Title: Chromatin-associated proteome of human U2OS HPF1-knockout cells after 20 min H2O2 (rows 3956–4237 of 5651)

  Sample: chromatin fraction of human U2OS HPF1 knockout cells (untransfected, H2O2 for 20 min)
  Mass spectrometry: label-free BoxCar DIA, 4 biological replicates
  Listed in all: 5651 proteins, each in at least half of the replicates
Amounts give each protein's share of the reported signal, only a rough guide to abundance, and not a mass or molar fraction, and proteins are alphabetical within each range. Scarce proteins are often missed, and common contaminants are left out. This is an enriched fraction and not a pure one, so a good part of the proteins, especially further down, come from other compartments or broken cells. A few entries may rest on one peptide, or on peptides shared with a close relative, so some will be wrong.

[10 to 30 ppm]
  A0A0B4J2E5 Uncharacterized protein
  ABHD14B Putative protein-lysine deacylase ABHD14B — annotated in: cytoplasm and nucleus
  ACAD8 Isobutyryl-CoA dehydrogenase, mitochondrial — annotated in: mitochondrion
  ACSS3 Acyl-CoA synthetase short-chain family member 3, mitochondrial — annotated in: mitochondrion
  ADAM19 Disintegrin and metalloproteinase domain-containing protein 19 — annotated in: membrane
  ADPRS ADP-ribosylhydrolase ARH3 — annotated in: nucleus and cytoplasm
  ADSL Adenylosuccinate lyase
  AGK Acylglycerol kinase, mitochondrial — annotated in: mitochondrion
  ALDOC Fructose-bisphosphate aldolase C
  AMOTL2 Angiomotin-like protein 2 — annotated in: recycling endosome and cytoplasm
  ANXA1 Annexin A1 — annotated in: nucleus and cytoplasm
  AP3S1 AP-3 complex subunit sigma-1 — annotated in: Golgi and cytoplasmic vesicle membrane
  ARHGAP11A Rho GTPase-activating protein 11A — annotated in: nucleus
  ARHGAP29 Rho GTPase-activating protein 29
  ASH1L Histone-lysine N-methyltransferase ASH1L — annotated in: nucleus and cell junction
  ATG9A Autophagy-related protein 9A — annotated in: preautophagosomal structure membrane and cytoplasmic vesicle
  ATP6V1C1 V-type proton ATPase subunit C 1 — annotated in: cytoplasmic vesicle and secretory vesicle
  ATPAF2 ATP synthase mitochondrial F1 complex assembly factor 2 — annotated in: mitochondrion
  B4GALT4 Beta-1,4-galactosyltransferase 4 — annotated in: Golgi and secreted
  BAG5 BAG family molecular chaperone regulator 5
  BBX HMG box transcription factor BBX — annotated in: nucleus
  BORCS7 BLOC-1-related complex subunit 7 — annotated in: lysosome
  BPNT2 Golgi-resident adenosine 3',5'-bisphosphate 3'-phosphatase — annotated in: Golgi
  BRK1 Protein BRICK1 — annotated in: cytoplasm and cytoskeleton
  BTD Biotinidase — annotated in: secreted and extracellular space
  C8orf33 UPF0488 protein C8orf33
  C9orf78 Splicing factor C9orf78 — annotated in: nucleus and chromosome
  CAPN5 Calpain-5
  CBX4 E3 SUMO-protein ligase CBX4 — annotated in: nucleus
  CC2D1A Coiled-coil and C2 domain-containing protein 1A — annotated in: cytoplasm and nucleus
  CCDC22 Coiled-coil domain-containing protein 22 — annotated in: endosome and cytoplasm
  CCN2 CCN family member 2 — annotated in: secreted and extracellular space
  CCNB1 G2/mitotic-specific cyclin-B1 — annotated in: cytoplasm and nucleus
  CCNY Cyclin-Y — annotated in: cell membrane and nucleus
  CD109 CD109 antigen — annotated in: cell membrane
  CD276 CD276 antigen — annotated in: membrane
  CDC45 Cell division control protein 45 homolog — annotated in: nucleus and chromosome
  CDCA3 Cell division cycle-associated protein 3 — annotated in: cytoplasm and cytosol
  CDPF1 Cysteine-rich DPF motif domain-containing protein 1
  CEP170 Centrosomal protein of 170 kDa — annotated in: cytoplasm and cytoskeleton
  CHCHD7 Coiled-coil-helix-coiled-coil-helix domain-containing protein 7 — annotated in: mitochondrion
  CHPF Chondroitin sulfate synthase 2 — annotated in: Golgi and cytoplasm
  CIAO2A Cytosolic iron-sulfur assembly component 2A — annotated in: cytoplasm
  CIAO2B Cytosolic iron-sulfur assembly component 2B — annotated in: nucleus and cytoplasm
  CIC Protein capicua homolog
  CLN6 Ceroid-lipofuscinosis neuronal protein 6 — annotated in: endoplasmic reticulum
  COL16A1 Collagen alpha-1(XVI) chain — annotated in: secreted and extracellular space
  COL2A1 Collagen alpha-1(II) chain — annotated in: secreted and extracellular space
  COL6A2 Collagen alpha-2(VI) chain — annotated in: secreted and extracellular space
  COX7B Cytochrome c oxidase subunit 7B, mitochondrial — annotated in: mitochondrion
  CUEDC1 CUE domain-containing protein 1
  CUTC Copper homeostasis protein cutC homolog — annotated in: cytoplasm and nucleus
  CZIB CXXC motif containing zinc binding protein
  DGUOK Deoxyguanosine kinase, mitochondrial — annotated in: mitochondrion
  DHODH Dihydroorotate dehydrogenase (quinone), mitochondrial — annotated in: mitochondrion
  DHX34 Probable ATP-dependent RNA helicase DHX34
  DIP2B Disco-interacting protein 2 homolog B — annotated in: cell projection and dendrite
  DNASE1L1 Deoxyribonuclease-1-like 1 — annotated in: endoplasmic reticulum
  DYNLL2 Dynein light chain 2, cytoplasmic — annotated in: cytoplasm and cytoskeleton
  DYSF Dysferlin — annotated in: cell membrane and sarcolemma
  ECT2 Protein ECT2 — annotated in: nucleus and cytoplasm
  EFNB3 Ephrin-B3 — annotated in: membrane
  EHBP1L1 EH domain-binding protein 1-like protein 1 — annotated in: endosome
  EIF2B4 Translation initiation factor eIF2B subunit delta — annotated in: cytoplasm and cytosol
  ELF1 ETS-related transcription factor Elf-1 — annotated in: nucleus
  ELOVL1 Very long chain fatty acid elongase 1 — annotated in: endoplasmic reticulum
  ENDOD1 Endonuclease domain-containing 1 protein — annotated in: secreted
  ENDOG Endonuclease G, mitochondrial — annotated in: mitochondrion
  ENO3 Beta-enolase — annotated in: cytoplasm
  EPB41L4B Band 4.1-like protein 4B — annotated in: cytoplasm and cell junction
  ERCC2 General transcription and DNA repair factor IIH helicase subunit XPD — annotated in: nucleus and cytoplasm
  EXOC2 Exocyst complex component 2 — annotated in: midbody and midbody ring
  EXOC5 Exocyst complex component 5 — annotated in: cytoplasm and midbody
  EXOG Nuclease EXOG, mitochondrial — annotated in: mitochondrion
  EXT2 Exostosin-2 — annotated in: Golgi and endoplasmic reticulum
  FAM120B Constitutive coactivator of peroxisome proliferator-activated receptor gamma — annotated in: nucleus
  FAM20B Glycosaminoglycan xylosylkinase — annotated in: Golgi
  FBXO17 F-box only protein 17
  FCHO2 F-BAR domain only protein 2 — annotated in: membrane and clathrin-coated pit
  FOXP4 Forkhead box protein P4 — annotated in: nucleus
  GALNT16 Polypeptide N-acetylgalactosaminyltransferase 16 — annotated in: Golgi
  GCC2 GRIP and coiled-coil domain-containing protein 2 — annotated in: cytoplasm and Golgi
  GINS4 DNA replication complex GINS protein SLD5 — annotated in: nucleus and chromosome
  GLCE D-glucuronyl C5-epimerase — annotated in: Golgi
  GPALPP1 GPALPP motifs-containing protein 1
  GPAT3/GPAT4 Glycerol-3-phosphate acyltransferase 3 — annotated in: endoplasmic reticulum
  GPC6 Glypican-6 — annotated in: cell membrane and secreted
  GPR107 Protein GPR107 — annotated in: cell membrane and Golgi
  GPRC5A Retinoic acid-induced protein 3 — annotated in: cell membrane and cytoplasmic vesicle membrane
  GTF2F2 General transcription factor IIF subunit 2 — annotated in: nucleus
  GTPBP2 GTP-binding protein 2
  GTPBP8 GTP-binding protein 8
  HIRIP3 HIRA-interacting protein 3 — annotated in: nucleus
  HMCES Abasic site processing protein HMCES — annotated in: chromosome
  HOOK3 Protein Hook homolog 3 — annotated in: cytoplasm and cytoskeleton
  HSPBP1 Hsp70-binding protein 1
  ICE2 Little elongation complex subunit 2 — annotated in: nucleus
  IDH1 Isocitrate dehydrogenase [NADP] cytoplasmic — annotated in: cytoplasm and cytosol
  IMMP1L Mitochondrial inner membrane protease subunit 1 — annotated in: mitochondrion
  ITGB1BP1 Integrin beta-1-binding protein 1 — annotated in: nucleus and cytoplasm
  JAK1 Tyrosine-protein kinase JAK1 — annotated in: endomembrane system
  KANSL1 KAT8 regulatory NSL complex subunit 1 — annotated in: nucleus and chromosome
  KAT14 Cysteine-rich protein 2-binding protein — annotated in: nucleus and cytoplasm
  KCTD3 BTB/POZ domain-containing protein KCTD3 — annotated in: cell membrane
  KIF14 Kinesin-like protein KIF14 — annotated in: nucleus and cytoplasm
  KLF16 Krueppel-like factor 16 — annotated in: nucleus
  KRAS GTPase KRas — annotated in: cell membrane and endomembrane system
  KRIT1 Krev interaction trapped protein 1 — annotated in: cytoplasm and cytoskeleton
  KYAT3 Kynurenine--oxoglutarate transaminase 3
  LAMTOR2 Ragulator complex protein LAMTOR2 — annotated in: late endosome membrane and lysosome
  LIAS Lipoyl synthase, mitochondrial — annotated in: mitochondrion
  LMNB2 Lamin B2, isoform CRA_a
  LNPEP Leucyl-cystinyl aminopeptidase — annotated in: cell membrane and secreted
  LNPK Endoplasmic reticulum junction formation protein lunapark — annotated in: endoplasmic reticulum
  LRRC7 Leucine-rich repeat-containing protein 7 — annotated in: cytoplasm and postsynaptic density
  LRRC8E Volume-regulated anion channel subunit LRRC8E — annotated in: cell membrane and endoplasmic reticulum
  LTBP4 Latent-transforming growth factor beta-binding protein 4 — annotated in: secreted and extracellular space
  LYPLA2 Acyl-protein thioesterase 2 — annotated in: cytoplasm
  MAGEA11 Melanoma-associated antigen 11 — annotated in: nucleus and cytoplasm
  MAOA Amine oxidase [flavin-containing] A — annotated in: mitochondrion
  MAP7D1 MAP7 domain-containing protein 1 — annotated in: cytoplasm and cytoskeleton
  MARCHF5 E3 ubiquitin-protein ligase MARCHF5 — annotated in: mitochondrion and endoplasmic reticulum
  MED30 Mediator of RNA polymerase II transcription subunit 30 — annotated in: nucleus
  METTL13 eEF1A lysine and N-terminal methyltransferase — annotated in: cytoplasm and nucleus
  MIOS GATOR2 complex protein MIOS — annotated in: lysosome
  MIS18A Protein Mis18-alpha — annotated in: nucleus and chromosome
  MLLT6 Protein AF-17 — annotated in: nucleus
  MMP2 72 kDa type IV collagenase — annotated in: secreted and extracellular space
  MPI Mannose-6-phosphate isomerase
  MRPS11 Small ribosomal subunit protein uS11m — annotated in: mitochondrion
  MRPS14 Small ribosomal subunit protein uS14m — annotated in: mitochondrion
  MTRES1 Mitochondrial transcription rescue factor 1 — annotated in: mitochondrion
  MTX1 Metaxin-1 — annotated in: membrane and mitochondrion
  MYO1E Unconventional myosin-Ie — annotated in: cytoplasm and cytoskeleton
  NAA20 N-alpha-acetyltransferase 20 — annotated in: cytoplasm and nucleus
  NCOA3 Nuclear receptor coactivator 3 — annotated in: cytoplasm and nucleus
  NGLY1 Peptide-N(4)-(N-acetyl-beta-glucosaminyl)asparagine amidase — annotated in: cytoplasm
  NOL4L Nucleolar protein 4-like
  NRDE2 Nuclear exosome regulator NRDE2 — annotated in: nucleus and nucleolus
  NSFL1C NSFL1 cofactor p47 — annotated in: nucleus and Golgi
  NUAK1 NUAK family SNF1-like kinase 1 — annotated in: nucleus and cytoplasm
  NUDCD1 NudC domain-containing protein 1 — annotated in: cytoplasm and nucleus
  OSBPL11 Oxysterol-binding protein-related protein 11 — annotated in: late endosome membrane and Golgi
  PARD3B Partitioning defective 3 homolog B — annotated in: endomembrane system and cell junction
  PARP4 Protein mono-ADP-ribosyltransferase PARP4 — annotated in: cytoplasm and nucleus
  PAWR PRKC apoptosis WT1 regulator protein — annotated in: cytoplasm and nucleus
  PCM1 Pericentriolar material 1 protein — annotated in: cytoplasm and cytoskeleton
  PDSS2 All trans-polyprenyl-diphosphate synthase PDSS2 — annotated in: mitochondrion
  PEA15 Astrocytic phosphoprotein PEA-15 — annotated in: cytoplasm
  PEBP1 Phosphatidylethanolamine-binding protein 1 — annotated in: cytoplasm
  PEX3 Peroxisomal biogenesis factor 3 — annotated in: peroxisome
  PITPNB Phosphatidylinositol transfer protein beta isoform — annotated in: Golgi and endoplasmic reticulum
  POLE4 DNA polymerase epsilon subunit 4 — annotated in: nucleus
  PON2 Serum paraoxonase/arylesterase 2 — annotated in: membrane
  PPP1R9A Neurabin-1 — annotated in: cytoplasm and cytoskeleton
  PRPF40B Pre-mRNA-processing factor 40 homolog B — annotated in: nucleus
  PTPRK Receptor-type tyrosine-protein phosphatase kappa — annotated in: cell junction and adherens junction
  PXK PX domain-containing protein kinase-like protein — annotated in: cytoplasm and cell membrane
  PXMP2 Peroxisomal membrane protein 2 — annotated in: peroxisome
  RABAC1 Prenylated Rab acceptor protein 1 — annotated in: cell membrane and cytoplasm
  RABGEF1 Rab5 GDP/GTP exchange factor — annotated in: cytoplasm and early endosome
  RASAL2 Ras GTPase-activating protein nGAP
  RFX3 Transcription factor RFX3 — annotated in: nucleus
  RFX5 DNA-binding protein RFX5 — annotated in: nucleus
  RNF7 RING-box protein 2 — annotated in: cytoplasm and nucleus
  RNPEP Aminopeptidase B — annotated in: secreted
  RPF1 Ribosome production factor 1 — annotated in: nucleus and nucleolus
  RPS6KA1 Ribosomal protein S6 kinase alpha-1 — annotated in: nucleus and cytoplasm
  SCARF2 Scavenger receptor class F member 2
  SEC24A Protein transport protein Sec24A — annotated in: cytoplasmic vesicle and copii-coated vesicle membrane
  SELENON Selenoprotein N — annotated in: endoplasmic reticulum
  SEMA7A Semaphorin-7A — annotated in: cell membrane
  SENP3 Sentrin-specific protease 3 — annotated in: nucleus and nucleolus
  SEPTIN5 Septin-5 — annotated in: cytoplasm and cytoskeleton
  SERPINB6 Serpin B6 — annotated in: cytoplasm
  SLC29A1 Equilibrative nucleoside transporter 1 — annotated in: basolateral cell membrane and apical cell membrane
  SLC67A1 Solute carrier family 67 member A1 — annotated in: apical cell membrane
  SMG8 Nonsense-mediated mRNA decay factor SMG8
  SMIM12 Small integral membrane protein 12 — annotated in: membrane
  SNX1 Sorting nexin-1 — annotated in: endosome membrane and Golgi
  SNX33 Sorting nexin-33 — annotated in: cytoplasm and cytosol
  SP140L Nuclear body protein SP140-like protein
  SPAST Spastin — annotated in: membrane and endoplasmic reticulum
  SPRYD7 SPRY domain-containing protein 7
  SRGAP2 SLIT-ROBO Rho GTPase-activating protein 2 — annotated in: cell membrane and cell projection
  STIM2 Stromal interaction molecule 2 — annotated in: endoplasmic reticulum
  TAF9B Transcription initiation factor TFIID subunit 9B — annotated in: nucleus
  TAP2 Antigen peptide transporter 2
  TARBP2 RISC-loading complex subunit TARBP2 — annotated in: cytoplasm and perinuclear region
  TBCD Tubulin-specific chaperone D — annotated in: cell junction and tight junction
  TGFB2 Transforming growth factor beta-2 proprotein — annotated in: secreted and extracellular space
  TIMM10B Mitochondrial import inner membrane translocase subunit Tim10 B — annotated in: mitochondrion
  TIMM23/TIMM23B Mitochondrial import inner membrane translocase subunit Tim23 — annotated in: mitochondrion
  TIPRL TIP41-like protein — annotated in: cytoplasm
  TJP2 Tight junction protein ZO-2
  TM9SF1 Transmembrane 9 superfamily member 1 — annotated in: lysosome and cytoplasmic vesicle
  TMEM11 Transmembrane protein 11, mitochondrial — annotated in: mitochondrion
  TMEM201 Transmembrane protein 201 — annotated in: nucleus and cytoplasm
  TMPPE Transmembrane protein with metallophosphoesterase domain — annotated in: membrane
  TMSB10 Thymosin beta-10 — annotated in: cytoplasm and cytoskeleton
  TNRC6B Trinucleotide repeat-containing gene 6B protein — annotated in: cytoplasm and p-body
  TNS3 Tensin-3 — annotated in: cell junction and focal adhesion
  TOM1L2 TOM1-like protein 2
  TOP3A DNA topoisomerase 3-alpha — annotated in: mitochondrion
  TOPORS E3 ubiquitin-protein ligase Topors — annotated in: nucleus and pml body
  TSPAN6 Tetraspanin-6 — annotated in: membrane
  TULP3 Tubby-related protein 3 — annotated in: nucleus and cell membrane
  TXLNG Gamma-taxilin — annotated in: nucleus and cytoplasm
  UBAP2 Ubiquitin-associated protein 2 — annotated in: nucleus and chromosome
  UBE2C Ubiquitin-conjugating enzyme E2 C
  UBE2M NEDD8-conjugating enzyme Ubc12
  UGT8 2-hydroxyacylsphingosine 1-beta-galactosyltransferase — annotated in: membrane and endoplasmic reticulum
  ULBP2 UL16-binding protein 2 — annotated in: cell membrane and endoplasmic reticulum
  UPP1 Uridine phosphorylase 1
  USP32 Ubiquitin carboxyl-terminal hydrolase 32 — annotated in: Golgi
  USP48 Ubiquitin carboxyl-terminal hydrolase 48 — annotated in: cytoplasm and nucleus
  VAMP3 Vesicle-associated membrane protein 3 — annotated in: early endosome membrane and recycling endosome membrane
  VPS11 Vacuolar protein sorting-associated protein 11 homolog — annotated in: endosome and late endosome membrane
  VPS13A Intermembrane lipid transfer protein VPS13A — annotated in: mitochondrion and endoplasmic reticulum
  VPS33A Vacuolar protein sorting-associated protein 33A — annotated in: cytoplasmic vesicle and late endosome membrane
  WAC WW domain-containing adapter protein with coiled-coil — annotated in: nucleus
  WIPF2 WAS/WASL-interacting protein family member 2 — annotated in: cytoplasm and cytoskeleton
  WWTR1 WW domain-containing transcription regulator protein 1 — annotated in: nucleus and cytoplasm
  XRN1 5'-3' exoribonuclease 1 — annotated in: cytoplasm
  YAF2 YY1-associated factor 2 — annotated in: nucleus
  YIF1A Protein YIF1A — annotated in: endoplasmic reticulum and Golgi
  YIPF3 Protein YIPF3 — annotated in: cell membrane and cytoplasm
  ZBTB40 Zinc finger and BTB domain-containing protein 40 — annotated in: nucleus
  ZBTB7B Zinc finger and BTB domain-containing protein 7B — annotated in: nucleus
  ZDHHC8 Palmitoyltransferase ZDHHC8 — annotated in: Golgi and mitochondrion
  ZHX3 Zinc fingers and homeoboxes protein 3 — annotated in: nucleus
  ZNF146 Zinc finger protein OZF — annotated in: nucleus
  ZNF16 Zinc finger protein 16 — annotated in: nucleus
  ZNF174 Zinc finger protein 174 — annotated in: nucleus
  ZNF385A Zinc finger protein 385A — annotated in: cytoplasm and nucleus
  ZNF608 Zinc finger protein 608
  ZNF691 Zinc finger protein 691 — annotated in: nucleus
  ZSCAN26 Zinc finger and SCAN domain-containing protein 26 — annotated in: nucleus

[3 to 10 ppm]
  ACAT2 Acetyl-CoA acetyltransferase, cytosolic — annotated in: cytoplasm and cytosol
  ACSF3 Malonate--CoA ligase ACSF3, mitochondrial — annotated in: mitochondrion
  ALG13 UDP-N-acetylglucosamine transferase subunit ALG13 — annotated in: endoplasmic reticulum
  C1orf52 UPF0690 protein C1orf52
  CAB39 Calcium-binding protein 39 — annotated in: cytoplasm
  CEP55 Centrosomal protein of 55 kDa — annotated in: cytoplasm and cytoskeleton
  CIAO1 Probable cytosolic iron-sulfur protein assembly protein CIAO1 — annotated in: cytoplasm
  DTYMK Thymidylate kinase
  EFR3A Protein EFR3 homolog A — annotated in: cell membrane and cytoplasm
  EPB41L1 Band 4.1-like protein 1 — annotated in: cytoplasm and cytoskeleton
  ERG28 Ergosterol biosynthetic protein 28 homolog — annotated in: endoplasmic reticulum
  GSK3A/GSK3B Glycogen synthase kinase-3 alpha
  H6PD GDH/6PGL endoplasmic bifunctional protein — annotated in: endoplasmic reticulum
  LRRC40 Leucine-rich repeat-containing protein 40
  MAP7D3 MAP7 domain-containing protein 3 — annotated in: cytoplasm and cytoskeleton
  MED22 Mediator of RNA polymerase II transcription subunit 22 — annotated in: nucleus
  METTL15 12S rRNA N(4)-cytidine methyltransferase METTL15 — annotated in: mitochondrion
  MPND MPN domain-containing protein
  MTFR1 Mitochondrial fission regulator 1 — annotated in: mitochondrion
  NCKIPSD NCK-interacting protein with SH3 domain — annotated in: nucleus
  NEDD4L E3 ubiquitin-protein ligase NEDD4-like — annotated in: cytoplasm and Golgi
  NFKB1 Nuclear factor NF-kappa-B p105 subunit — annotated in: cytoplasm and nucleus
  NRBF2 Nuclear receptor-binding factor 2 — annotated in: nucleus and cytoplasm
  PLEKHO1 Pleckstrin homology domain-containing family O member 1 — annotated in: cell membrane and nucleus
  PPT1 Palmitoyl-protein thioesterase 1 — annotated in: lysosome and secreted
  PRIM2 DNA primase large subunit
  PTP4A1 Protein tyrosine phosphatase type IVA 1 — annotated in: cell membrane and early endosome
  QTRT1 Queuine tRNA-ribosyltransferase catalytic subunit 1 — annotated in: cytoplasm and mitochondrion
  RALBP1 RalA-binding protein 1 — annotated in: cell membrane and cytoplasm
  RNASEH2A Ribonuclease H2 subunit A — annotated in: nucleus
  SLC12A4 Solute carrier family 12 member 4 — annotated in: cell membrane
  SLC44A1 Choline transporter-like protein 1 — annotated in: cell membrane and mitochondrion
  SPTLC2 Serine palmitoyltransferase 2 — annotated in: endoplasmic reticulum
  SRSF8 Serine/arginine-rich splicing factor 8 — annotated in: nucleus
  STX16 Syntaxin-16 — annotated in: Golgi and cytoplasm
  SUPT20H Transcription factor SPT20 homolog — annotated in: nucleus
  TMEM223 Transmembrane protein 223 — annotated in: mitochondrion
  TPBG Trophoblast glycoprotein — annotated in: cell membrane
  TXNDC9 Thioredoxin domain-containing protein 9 — annotated in: cytoplasm and nucleus
  UBE2K Ubiquitin-conjugating enzyme E2 K — annotated in: cytoplasm
  WDR25 WD repeat-containing protein 25
  YIPF4 Protein YIPF4 — annotated in: Golgi
  ZHX2 Zinc fingers and homeoboxes protein 2 — annotated in: nucleus
  ZNF799/ZNF443 Zinc finger protein 799 — annotated in: nucleus